== Protein content of normal human temporal lobe from autopsy (1 to 471 of 3768) ==

Temporal lobe tissue was collected at autopsy from individuals without neuropathology and pooled by region. It was analysed by label-free LC-MS/MS, and proteins were ranked by peak area. The temporal lobe includes auditory and language cortex as well as underlying white matter.

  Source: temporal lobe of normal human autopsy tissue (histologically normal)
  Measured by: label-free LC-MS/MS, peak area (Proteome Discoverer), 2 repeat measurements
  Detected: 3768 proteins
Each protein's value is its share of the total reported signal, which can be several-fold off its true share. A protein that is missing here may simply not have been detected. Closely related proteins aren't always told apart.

Gene,Amount (ppm),Seen in
TUBA1C,22000,2/2
TUBA4A,21000,2/2
ACTB,20000,2/2
TUBA8,20000,2/2
GAPDH,16000,2/2
HBB,15000,2/2
ACTA2,14000,2/2
TUBB2A,14000,2/2
TUBB2B,14000,2/2
TUBB4B,14000,2/2
TUBB,14000,2/2
TUBB4A,13000,2/2
MBP,12000,2/2
DPYSL2,12000,2/2
TUBB3,11000,2/2
PLP1,9800,2/2
ACTBL2,8000,2/2
TUBB6,7800,2/2
GFAP,7700,2/2
CKB,7700,2/2
ENO1,7500,2/2
HBD,7100,2/2
PKM,6100,2/2
ENO2,5900,2/2
YWHAZ,5700,2/2
UCHL1,5200,2/2
MDH1,5200,2/2
BASP1,5000,2/2
HBA1,5000,2/2
CRMP1,5000,2/2
MDH2,5000,2/2
ALDOA,4400,2/2
GNAO1,4300,2/2
HSPA8,4300,2/2
CAMK2A,4200,2/2
HSPA2,4100,2/2
HSP90AA1,3900,2/2
ALDOC,3900,2/2
HSP90AB1,3700,2/2
ATP5F1B,3700,2/2
ATP5F1A,3400,2/2
TPI1,3300,2/2
YWHAE,3100,2/2
SOD1,3100,2/2
SYN1,3000,2/2
STXBP1,3000,2/2
ALB,3000,2/2
PEBP1,2900,2/2
CAMK2B,2800,2/2
PPIA,2800,2/2
CAMK2D,2800,2/2
HSPA6,2800,2/2
HSPA1B,2800,2/2
H2AC20,2800,2/2
H2AC6,2800,2/2
ATP1B1,2800,2/2
CALM2,2700,2/2
CAMK2G,2700,2/2
PRDX1,2600,2/2
PGK1,2600,2/2
CFL1,2600,2/2
HSPA1L,2600,2/2
GNB1,2500,2/2
GNAI1,2500,2/2
RAB43,2500,2/2
SYN2,2400,2/2
GNAI3,2400,2/2
GNAI2,2400,2/2
CNP,2400,2/2
VDAC1,2300,2/2
PGAM1,2300,2/2
CLTC,2300,2/2
NEFM,2200,2/2
SPTAN1,2200,2/2
ATP1A3,2100,2/2
GAP43,2100,2/2
LDHB,2100,2/2
YWHAG,2100,2/2
DNM1,2000,2/2
GDI1,2000,2/2
TUBB8,2000,2/2
RAB15,1900,2/2
RAB37,1900,2/2
PSAP,1900,2/2
H4C1,1900,2/2
GPI,1900,2/2
ATP1A2,1900,2/2
GNAS,1800,2/2
SLC1A3,1800,2/2
ATP1A1,1800,2/2
RAB30,1800,2/2
GNB2,1800,2/2
GNA13,1800,2/2
GNAL,1800,2/2
THY1,1800,2/2
H2AZ1,1800,2/2
H2AX,1800,2/2
TRAP1,1700,2/2
GLUD1,1700,2/2
LDHC,1700,2/2
ACO2,1600,2/2
NEFL,1600,2/2
VIM,1600,2/2
TPPP,1600,2/2
GNB4,1600,2/2
SNCB,1600,2/2
GPM6A,1600,2/2
GLUD2,1600,2/2
RAB3A,1600,2/2
TUBB1,1500,2/2
DNM3,1500,2/2
VAMP2,1500,2/2
RAB3D,1500,2/2
GOT2,1500,2/2
RAB1A,1400,2/2
RAB1B,1400,2/2
SPTBN1,1400,2/2
ATP12A,1400,2/2
INA,1400,2/2
DNM2,1400,2/2
CLTCL1,1400,2/2
ATP6V1A,1400,2/2
SLC25A5,1400,2/2
SLC25A6,1400,2/2
COX7A2,1300,2/2
TNR,1300,2/2
SLC1A2,1300,2/2
SLC25A4,1300,2/2
HSPA5,1300,2/2
VDAC2,1300,2/2
KRT85,1300,1/2
SNAP91,1300,2/2
HBZ,1200,1/2
SYP,1200,2/2
GDI2,1200,2/2
EEF1A2,1200,2/2
SLC25A31,1200,2/2
VCAN,1200,2/2
SNCA,1200,2/2
SYNGR1,1200,2/2
RAB3C,1200,2/2
PGAM2,1200,2/2
RAB3B,1200,2/2
NSF,1200,2/2
MAP1B,1200,2/2
PICALM,1200,2/2
PARK7,1100,2/2
CKMT1A,1100,2/2
CD9,1100,2/2
RAB33B,1100,2/2
MIF,1100,2/2
EEF1A1,1100,2/2
STX1B,1100,2/2
PACSIN1,1100,2/2
CRYAB,1100,2/2
HK1,1100,2/2
RAB10,1100,2/2
H2AC21,1000,2/2
RAB8A,1000,2/2
RAB8B,1000,2/2
NCAM1,1000,2/2
RAB14,1000,2/2
PRDX2,1000,2/2
ATP6V1B2,1000,2/2
LDHA,1000,2/2
GOT1,1000,2/2
SEPTIN7,1000,2/2
CBR1,1000,2/2
YWHAH,990,2/2
PRDX3,980,2/2
RAB6A,980,2/2
RAB6B,980,2/2
PRDX6,960,2/2
MOG,940,2/2
VDAC3,930,2/2
ACTN1,930,2/2
PGK2,930,2/2
SYT1,920,2/2
RAB39B,920,2/2
ATP4A,910,2/2
NEFH,910,2/2
DPYSL3,910,2/2
CFL2,910,2/2
VSNL1,890,2/2
DES,890,2/2
SNAP25,880,2/2
MAPK1,880,2/2
ALDH2,870,2/2
PRDX5,870,2/2
RAB4B,870,2/2
RAB35,860,2/2
ACTN4,860,2/2
IDH2,860,2/2
RAB4A,850,2/2
CS,840,2/2
CBR3,840,2/2
SH3GL2,840,2/2
MT-CO2,830,2/2
RAB12,830,2/2
TPM3,820,2/2
ATP5PO,820,2/2
UQCRC1,820,2/2
MAP1A,820,2/2
TPM4,810,2/2
CKMT2,810,2/2
BCAN,810,2/2
ATP6V0A1,800,2/2
RAC1,800,2/2
AP2A2,790,2/2
AP2A1,790,2/2
PPP2R1A,780,2/2
CNTN1,780,2/2
ATP2B4,780,2/2
ATP2B1,780,2/2
YWHAB,770,2/2
RAC3,760,2/2
RAC2,760,2/2
MAP2,760,2/2
TUBAL3,750,2/2
UBA1,750,2/2
CD47,750,2/2
S100B,740,2/2
HSPB1,740,2/2
CD81,740,2/2
TPM2,740,2/2
TPM1,740,2/2
HSPH1,740,2/2
PYGB,740,2/2
HSPD1,740,2/2
PPP3CA,720,2/2
QDPR,720,2/2
ADD1,720,2/2
HSPE1,720,2/2
CRYM,710,2/2
ATP5F1C,700,2/2
GSTP1,700,2/2
TMSB4X,700,2/2
SLC25A3,690,2/2
GLUL,670,2/2
NFASC,670,2/2
MAPK3,660,2/2
NAPB,660,2/2
COX5B,660,2/2
SEPTIN14,660,1/2
ATP6V0D1,660,2/2
KRT79,660,2/2
KRT6B,660,2/2
IGSF8,640,2/2
ARHGDIA,640,2/2
SCRN1,630,2/2
CA2,630,2/2
FSCN1,620,2/2
HSPA9,620,2/2
MAPT,620,2/2
CNDP2,610,2/2
AP2B1,600,2/2
HSP90AB3P,600,2/2
IDH3A,600,2/2
NDUFS1,600,2/2
PPP3CB,600,2/2
GDA,600,2/2
DDAH1,600,2/2
LGALS1,590,2/2
KRT8,590,2/2
KRT7,590,2/2
PTPRZ1,580,2/2
SUCLG1,580,2/2
ATP5PF,580,2/2
ANK2,580,2/2
YWHAQ,580,2/2
PYGM,570,2/2
ATP5PD,570,2/2
CTSD,560,2/2
CADM3,560,2/2
ACOT7,550,2/2
SIRPA,550,2/2
PRRT2,550,2/2
PYGL,550,2/2
RHOQ,550,2/2
HSPA12A,550,2/2
HSPA4,540,2/2
HSP90B1,540,2/2
ARF3,540,2/2
GSTM3,540,2/2
EPB41L3,530,2/2
PCMT1,530,2/2
ATP6V1H,520,2/2
HKDC1,520,2/2
SNCG,520,2/2
NCDN,520,2/2
ACAT1,510,2/2
CSRP1,510,2/2
ARF5,500,2/2
ATP6V1E1,500,2/2
PFN1,500,2/2
HINT1,500,2/2
SYNGR3,500,2/2
CLTB,490,2/2
UQCRC2,490,2/2
GSN,490,2/2
GNG2,490,2/2
ATP2B3,490,2/2
RAN,490,2/2
FBXO2,490,2/2
NRCAM,490,2/2
XPNPEP3,480,2/2
ADD2,480,2/2
STX1A,480,2/2
ARF4,480,2/2
MAP6,480,2/2
COX4I1,480,2/2
NDRG2,470,2/2
CPLX2,470,2/2
BIN1,470,2/2
SEPTIN5,470,2/2
DYNLL2,470,2/2
NPEPPS,460,2/2
ANXA6,460,2/2
SIRT2,460,2/2
SLC25A22,450,2/2
PEA15,450,2/2
DYNC1H1,450,2/2
COX6B1,450,2/2
TKT,450,2/2
PCBP1,450,2/2
HSPA4L,450,2/2
SEPTIN11,450,2/2
SLC3A2,440,2/2
VCP,440,2/2
ATP2A2,440,2/2
SEPTIN6,440,2/2
KRT5,440,2/2
KRT6A,440,2/2
DPYS,440,1/2
RHOC,440,2/2
RHOA,440,2/2
NDUFA5,440,2/2
CAND1,430,2/2
DYNLL1,430,2/2
PCBP2,430,2/2
PHB2,430,2/2
CAP1,420,2/2
EPB41L1,420,2/2
H2BC1,420,2/2
OXCT1,420,2/2
GLS,420,2/2
ATP2A3,420,2/2
MAPRE3,420,2/2
ALDH5A1,420,2/2
ST13,420,2/2
MT1G,420,2/2
PCBP3,420,2/2
TUFM,420,2/2
RAB2A,410,2/2
ATP2B2,410,2/2
SLC25A11,410,2/2
ABAT,400,2/2
TAGLN3,400,2/2
AP2M1,400,2/2
CDC42,400,2/2
S100A1,400,2/2
PHB1,400,2/2
DLAT,390,2/2
AP1B1,390,2/2
SEPTIN8,390,2/2
PLEC,390,2/2
PRKCG,390,2/2
SRI,390,2/2
ALDH7A1,390,2/2
NDUFS3,380,2/2
CNRIP1,380,2/2
HSP90AA5P,380,2/2
GSTM2,370,2/2
ALDH6A1,370,2/2
ATP5PB,370,2/2
CLU,370,2/2
NME2,370,2/2
ECHS1,370,2/2
NME1,370,2/2
LANCL1,370,2/2
PURA,360,2/2
SKP1,360,2/2
CANX,360,2/2
AHCY,360,2/2
NDUFA4,360,2/2
OTUB1,360,2/2
SUCLA2,360,2/2
PRKCB,360,2/2
CRIP2,360,2/2
GDAP1,360,2/2
AK1,360,2/2
SEPTIN2,350,2/2
SLC25A18,350,2/2
H2BC12,350,2/2
RHOB,340,2/2
RTN1,340,2/2
HSP90AB4P,340,2/2
PPP2CA,340,2/2
DLD,340,2/2
HPCAL4,340,2/2
AMPH,340,2/2
CISD1,340,2/2
RAB2B,340,2/2
RTN4,330,2/2
CAMKV,330,2/2
SUMO2,330,2/2
SUMO3,330,2/2
PPP2R1B,330,2/2
STMN1,330,2/2
EEF1B2,330,2/2
PFKP,330,2/2
NEGR1,330,2/2
MTPN,330,2/2
FAM20A,320,1/2
HNRNPD,320,2/2
PHGDH,320,2/2
PFKL,320,2/2
OXLD1,320,2/2
CAT,320,2/2
PCSK1N,320,2/2
TALDO1,320,2/2
APP,320,2/2
WDR1,310,2/2
SEPTIN4,310,2/2
NAPA,310,2/2
HNRNPK,310,2/2
HPCA,310,2/2
SLC17A7,310,2/2
CCT2,310,2/2
GSTO1,300,2/2
CAP2,300,2/2
ALDH1A3,300,2/2
HPCAL1,300,2/2
CCT6A,300,2/2
PDXK,300,2/2
SDHA,300,2/2
NPTN,300,2/2
NDUFV2,300,2/2
PDHB,300,2/2
IMMT,300,2/2
PPP2CB,300,2/2
RPLP2,300,2/2
EIF4A2,300,2/2
CD59,300,2/2
ICAM5,290,2/2
ATP5MG,290,2/2
ANK3,290,2/2
PGM2L1,290,2/2
PTGES3,290,2/2
MGST3,290,2/2
DSTN,280,2/2
COX5A,280,2/2
ATP5MF,280,2/2
ESD,280,2/2
ACTR1A,280,2/2
CCT8,280,2/2
OXR1,280,2/2
IDH3G,270,2/2
HAPLN2,270,2/2
UQCRH,270,2/2
UQCRFS1,270,2/2
APOD,270,2/2
SEPTIN3,270,2/2
PAK1,270,2/2
ANXA5,270,2/2
PRKCA,270,2/2
ATP6V1B1,270,2/2
DNM1L,270,2/2
SFN,270,2/2
RAB7A,270,2/2
ACTR3,260,2/2

Tubulins lead the list, and neuronal proteins such as DPYSL2, CRMP1, BASP1, UCHL1 and CAMK2A are prominent. Myelin proteins and GFAP are also abundant, indicating glial and white-matter content. Hemoglobin chains reflect blood in the post-mortem tissue.